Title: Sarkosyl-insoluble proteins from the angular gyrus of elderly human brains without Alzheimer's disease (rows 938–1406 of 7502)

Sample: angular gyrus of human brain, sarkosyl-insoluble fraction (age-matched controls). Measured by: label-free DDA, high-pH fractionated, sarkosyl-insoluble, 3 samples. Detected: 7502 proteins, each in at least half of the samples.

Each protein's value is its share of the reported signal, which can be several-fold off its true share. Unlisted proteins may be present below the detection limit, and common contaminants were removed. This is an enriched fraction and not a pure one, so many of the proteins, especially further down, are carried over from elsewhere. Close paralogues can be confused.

Gene name,Abundance (ppm),Seen in
PDE2A,280,3/3
AK1,280,3/3
RHEB,280,3/3
DOCK10,280,3/3
DOCK9,280,3/3
GNB5,280,3/3
ARHGAP23,280,3/3
TBC1D17,280,3/3
NPTX1,280,3/3
RARS1,280,3/3
GRIA1,270,3/3
DBN1,270,3/3
PHB1,270,3/3
CDK5,270,3/3
KSR2,270,3/3
CACNA2D3,270,3/3
BLMH,270,3/3
ESYT2,270,3/3
BAG6,270,3/3
TUBB2B,270,3/3
ACAN,270,3/3
ABCF3,270,3/3
ARFGEF3,270,3/3
FOLH1,270,3/3
ITGA6,270,3/3
CLASP1,270,3/3
ATP6V1C1,270,3/3
ELAVL1,270,3/3
MAPK3,270,3/3
RPS9,270,3/3
PDPK1,270,3/3
SYT7,270,3/3
MACROH2A1,270,3/3
VGF,270,3/3
CSNK2A1,270,3/3
ACTR3,270,3/3
IARS1,270,3/3
LAMC1,270,3/3
MAT2B,270,3/3
HECW2,270,3/3
ARPC2,270,3/3
LGALS1,270,3/3
PPIF,270,3/3
PLPBP,270,3/3
SART3,270,3/3
GNAI2,270,3/3
DYNC1LI2,270,3/3
ACTR3B,270,3/3
APPL1,270,3/3
TJP2,270,3/3
RNF214,270,3/3
ASNS,270,3/3
ACSL3,270,3/3
MARK2,260,3/3
AFG3L2,260,3/3
SSBP1,260,3/3
ENDOD1,260,3/3
AGAP3,260,3/3
PSMC3,260,3/3
HOMER1,260,3/3
TBK1,260,3/3
GGT7,260,3/3
EXOC4,260,3/3
PSMC6,260,3/3
PLAA,260,3/3
TSN,260,3/3
POR,260,3/3
ALDH18A1,260,3/3
EPHA4,260,3/3
CDH2,260,3/3
PCDH9,260,3/3
ANXA2,260,3/3
FAHD1,260,3/3
LETM1,260,3/3
RHOG,260,3/3
BCR,260,3/3
TPD52L2,260,3/3
CPE,260,3/3
SEPTIN8,260,3/3
PSMA2,260,3/3
TBC1D9B,260,3/3
SCN2A,260,3/3
PLXND1,260,3/3
MAP2K2,260,3/3
IGSF21,260,3/3
ASAH1,260,3/3
VPS11,260,3/3
NOS1,260,3/3
EIF2S3,260,3/3
PLA2G6,260,3/3
DCLK2,260,3/3
RASA2,260,3/3
PTPRK,260,3/3
RAB10,260,3/3
SLC4A1,260,3/3
AGPAT3,260,3/3
STAT3,260,3/3
XPO1,260,3/3
GSS,260,3/3
ADAM10,260,3/3
RAB2A,260,3/3
PHGDH,260,3/3
SAMHD1,260,3/3
ITCH,260,3/3
ARHGAP1,260,3/3
HADH,260,3/3
KLC2,260,3/3
FECH,260,3/3
EDC4,260,3/3
CAMSAP2,260,3/3
DDAH1,260,3/3
BSG,260,3/3
IRS2,260,3/3
SNRNP200,260,3/3
GRHPR,260,3/3
BANF1,260,3/3
TARDBP,260,3/3
NDUFS6,260,3/3
WASHC4,250,3/3
RNF31,250,3/3
TUBA8,250,3/3
ZFR,250,3/3
IGKV3D-11,250,3/3
FLII,250,3/3
GAPVD1,250,3/3
RPL28,250,3/3
ELOC,250,3/3
OMG,250,3/3
NONO,250,3/3
AGPS,250,3/3
DECR2,250,3/3
MCCC1,250,3/3
CASK,250,3/3
MAOA,250,3/3
ZC3HAV1,250,3/3
CLIP2,250,3/3
SEC24C,250,3/3
COPB2,250,3/3
NOVA1,250,3/3
NOVA2,250,3/3
HSPB1,250,3/3
RIMBP2,250,3/3
LANCL1,250,3/3
LARS2,250,3/3
PPIA,250,3/3
PDXK,250,3/3
PADI2,250,3/3
CUL3,250,3/3
CYLD,250,3/3
KIF2A,250,3/3
NDUFA12,250,3/3
PSMB7,250,3/3
PLCH1,250,3/3
TAPBPL,250,3/3
ARAP2,250,3/3
FBL,250,3/3
CHN2,250,3/3
WDR48,240,3/3
SACM1L,240,3/3
PTGFRN,240,3/3
ATL1,240,3/3
PSPC1,240,3/3
SLC44A2,240,3/3
RTCA,240,3/3
NDUFA4,240,3/3
RPS14,240,3/3
RAB7A,240,3/3
HCFC1,240,3/3
RAPH1,240,3/3
LIMK1,240,3/3
CYP46A1,240,3/3
PRKAR2B,240,3/3
COX5A,240,3/3
PIK3R4,240,3/3
INF2,240,3/3
ITGB4,240,3/3
FYN,240,3/3
KHDRBS1,240,3/3
SLC12A2,240,3/3
SUCLG1,240,3/3
PPP2R5D,240,3/3
CAMK4,240,3/3
TMT1A,240,3/3
ARHGDIA,240,3/3
CA2,240,3/3
EIF4A1,240,3/3
R3HDM2,240,3/3
SYT2,240,3/3
DDX17,240,3/3
DNAJB1,240,3/3
CADM3,240,3/3
NTRK2,240,3/3
RAB1B,240,3/3
PHLDA3,240,3/3
OSBPL6,240,3/3
RPL18A,240,3/3
PDHB,240,3/3
DTX3,240,3/3
VPS8,240,3/3
CHN1,240,3/3
ELP3,240,3/3
PRKRA,240,3/3
PLXNC1,240,3/3
TXNRD1,240,3/3
ABCF2,240,3/3
SIK3,240,3/3
SACS,240,3/3
TNXB,240,3/3
CACYBP,240,3/3
GNAS,240,3/3
RAE1,240,3/3
SRRM2,240,3/3
KIF5C,240,3/3
GET3,240,3/3
LMTK3,240,3/3
ADAP1,240,3/3
PPM1H,240,3/3
VPS35,240,3/3
NMRAL1,240,3/3
MPP1,240,3/3
FRMD4A,240,3/3
PSMC2,240,3/3
GAK,240,3/3
CARM1,240,3/3
KYAT3,230,3/3
PRMT1,230,3/3
TBC1D10B,230,3/3
PSMB3,230,3/3
C2CD2,230,3/3
APOE,230,3/3
C2CD5,230,3/3
NDUFV3,230,3/3
ARC,230,3/3
EMC1,230,3/3
HNRNPR,230,3/3
LMAN1,230,3/3
CANX,230,3/3
CTTN,230,3/3
WNK2,230,3/3
UQCRB,230,3/3
SLC1A2,230,3/3
GPX1,230,3/3
AGFG1,230,3/3
SYNGR3,230,3/3
LANCL2,230,3/3
RAB11FIP5,230,3/3
MAN2C1,230,3/3
SKIC3,230,3/3
ARF6,230,3/3
AK4,230,3/3
SCFD1,230,3/3
CLU,230,3/3
CACNA1B,230,3/3
WDR77,230,3/3
NIT2,230,3/3
ACO1,230,3/3
BIN1,230,3/3
DERA,230,3/3
COASY,230,3/3
TRAPPC8,230,3/3
MYH11,230,3/3
CAMK1D,230,3/3
EPB41L4B,230,3/3
MYO6,230,3/3
FKBP4,230,3/3
MARK1,230,3/3
BDH1,230,3/3
XPO7,230,3/3
RGS7,230,3/3
LMO7,230,3/3
CADPS2,230,3/3
PLCL2,230,3/3
KLHL22,230,3/3
CELF2,230,3/3
GRIN2A,230,3/3
DHRS7,230,3/3
HIP1R,230,3/3
POLR2B,230,3/3
EPM2AIP1,230,3/3
STOM,230,3/3
APOOL,230,3/3
REEP2,230,3/3
ARHGEF7,220,3/3
ACTR2,220,3/3
RASAL1,220,3/3
CTSG,220,3/3
PHAF1,220,3/3
VPS51,220,3/3
EEFSEC,220,3/3
RALY,220,3/3
NECAP1,220,3/3
HNRNPDL,220,3/3
SRR,220,3/3
SPATA20,220,3/3
DAB2IP,220,3/3
NME2,220,3/3
DDT,220,3/3
MAPK10,220,3/3
CCDC22,220,3/3
UBA6,220,3/3
KGD4,220,3/3
LARP1,220,3/3
CHCHD3,220,3/3
CRYL1,220,3/3
PTPRA,220,3/3
SEC22B,220,3/3
SNAP91,220,3/3
EGFR,220,3/3
NDUFS7,220,3/3
TGFBI,220,3/3
PTPN5,220,3/3
NHERF1,220,3/3
METAP1D,220,2/3
MEGF8,220,3/3
NAMPT,220,3/3
TRIM25,220,3/3
TRAPPC9,220,3/3
DBNL,220,3/3
ATP5F1D,220,3/3
LONP2,220,3/3
IVD,220,3/3
ABCD3,220,3/3
CC2D1A,220,3/3
GNPDA1,220,3/3
PCYT2,220,3/3
ME2,220,3/3
ELP1,220,3/3
STK32C,220,3/3
PACS2,220,3/3
RBM12B,220,3/3
APOB,220,3/3
LIMCH1,220,3/3
ROBO2,220,3/3
RPS3,220,3/3
NEO1,220,3/3
CADM4,220,3/3
SCRN1,220,3/3
PSMB9,220,3/3
SHISA7,220,3/3
ACSF3,220,3/3
AKR1B1,220,3/3
RABGGTA,220,3/3
G6PD,220,3/3
ACYP2,220,3/3
PPP1CC,220,3/3
NIPSNAP3B,220,3/3
CENPV,220,3/3
MPDZ,220,3/3
TNS3,220,3/3
NUDT21,210,3/3
AMPH,210,3/3
EMILIN1,210,3/3
LGI3,210,3/3
TNIK,210,3/3
SEPTIN4,210,3/3
NDRG1,210,3/3
TUBB,210,3/3
RHOT1,210,3/3
NDP,210,3/3
OLFM1,210,3/3
ERLIN1,210,3/3
PLCG1,210,3/3
ATP5MG,210,3/3
ANLN,210,3/3
GATM,210,3/3
LIPE,210,3/3
RALGAPB,210,3/3
PLXNB1,210,3/3
PCDHAC2,210,3/3
SHTN1,210,3/3
GABRA3,210,3/3
ADAM23,210,3/3
PSMC5,210,3/3
ARCN1,210,3/3
NEK9,210,3/3
PDE1B,210,3/3
KCNQ2,210,3/3
PPOX,210,3/3
DDX6,210,3/3
NAV1,210,3/3
GSTM3,210,3/3
NDUFA11,210,3/3
FAAH,210,3/3
HNRNPH1,210,3/3
VPS4A,210,3/3
PLEKHB1,210,3/3
ARPC4,210,3/3
NFS1,210,3/3
FAM162A,210,3/3
PALLD,210,3/3
UBAP2L,210,3/3
PTPN9,210,3/3
TOLLIP,210,3/3
GCDH,210,3/3
CARNS1,210,3/3
OTUB1,210,3/3
MARK4,210,3/3
IGF2R,210,3/3
PFN1,210,3/3
KIAA1549L,210,3/3
ATP13A1,210,3/3
RIC8A,210,3/3
TRAPPC11,210,3/3
RTN3,210,3/3
CLIC4,200,3/3
ASPA,200,3/3
C1QA,200,3/3
AOC3,200,3/3
PSMD2,200,3/3
OPTN,200,3/3
EIF2AK2,200,3/3
SLC66A2,200,3/3
PHF24,200,3/3
PLCD1,200,3/3
RPL10A,200,3/3
NADK2,200,3/3
SORCS2,200,3/3
CAVIN1,200,3/3
DCAKD,200,3/3
RIMS3,200,3/3
HTRA1,200,3/3
GPSM2,200,3/3
ISYNA1,200,3/3
RPS7,200,3/3
GFM1,200,3/3
GPX4,200,3/3
DESI1,200,3/3
VSNL1,200,3/3
TTC7B,200,3/3
CTPS1,200,3/3
GABBR2,200,3/3
SPTB,200,3/3
ADAM22,200,3/3
RPL13A,200,3/3
GPR37L1,200,3/3
CYB5R1,200,3/3
USP47,200,3/3
PRRT3,200,3/3
G3BP2,200,3/3
GPM6B,200,3/3
CTBP1,200,3/3
YWHAZ,200,3/3
POGZ,200,3/3
DAB1,200,3/3
NUMA1,200,3/3
NAP1L4,200,3/3
AASDHPPT,200,3/3
GART,200,3/3
AARSD1,200,3/3
OLA1,200,3/3
GCLC,200,3/3
ABHD16A,200,3/3
TMEM30A,200,3/3
MTHFD1L,200,3/3
PIP4K2A,200,3/3
SCN3A,200,3/3
MYH14,200,3/3
CADM2,200,3/3
PSMB1,200,3/3
MAP3K5,200,3/3
PPFIA2,200,3/3
KIF16B,200,3/3
ACTBL2,190,3/3
PTPRN,190,3/3
IGF1R,190,3/3
HMOX2,190,3/3
DGKI,190,3/3
HERC1,190,3/3
RPS2,190,3/3